MAL8P1.31 – Anamorsin homolog in Plasmodium falciparum [C0H4X5]

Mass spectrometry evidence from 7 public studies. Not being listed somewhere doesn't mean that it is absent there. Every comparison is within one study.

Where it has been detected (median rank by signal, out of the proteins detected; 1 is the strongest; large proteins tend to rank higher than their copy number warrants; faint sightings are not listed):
* asexual blood stage (Plasmodium falciparum with Homo sapiens): rank 890 of 5900 (1 study)
* stage V gametocytes: rank 680 of 2300 (1 study)
* cultured cells: rank 1000 of 3800 (2 studies, 960 to 1100)
* ookinetes: rank 860 of 1400 (1 study)
* gametocytes: rank 1400 of 3300 (2 studies, 1000 to 1800)

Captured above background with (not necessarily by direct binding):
* click-chemistry pull-downs of alkylated proteins from Plasmodium falciparum-infected human red blood cells | OZ727 probe (1 h) vs DMSO | 60× (n=6)